Title: TMEM97 (Transmembrane protein 97) in Sus scrofa [I3LTW0]

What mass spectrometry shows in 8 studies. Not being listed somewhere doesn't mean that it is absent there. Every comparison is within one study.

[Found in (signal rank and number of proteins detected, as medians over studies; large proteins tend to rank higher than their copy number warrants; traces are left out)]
  stomach fundus [#550 of 2400 (1 study)]
  oocytes [#490 of 1700 (1 study)]
  pancreas [#1400 of 6900 (1 study)]
  jejunum [#1100 of 3500 (1 study)]
  duodenum [#1100 of 3500 (1 study)]
  lung [#1700 of 6100 (1 study)]
  stomach pylorus [#1300 of 3000 (1 study)]
  liver [#1600 of 3700 (2 studies, 1200 to 2000)]
  cecum [#1600 of 3500 (1 study)]
  longissimus dorsi muscle [#2700 of 5100 (1 study)]
  pancreatic ductal organoids [#4200 of 8300 (1 study)]

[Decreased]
  born to hyperglycemic mothers vs born to normoglycemic mothers — liver of 3-day-old wild-type piglets — 1.7-fold (n=9)
  6 months vs 0 months old, large-body Lijiang pigs — longissimus dorsi muscle of large-body Lijiang pigs — quantified only in large 0 mo (n=3)